# Neurospora crassa NCU09579, Retinol dehydrogenase 12 [Q7S4M1]

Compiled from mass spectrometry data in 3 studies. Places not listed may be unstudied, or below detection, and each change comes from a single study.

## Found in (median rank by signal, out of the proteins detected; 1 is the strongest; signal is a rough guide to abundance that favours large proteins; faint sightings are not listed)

• conidia: no. 510 of 3600 (1 study)
• mycelium: no. 960 of 3600 (1 study)
• cultured cells: no. 1300 of 3200 (2 studies)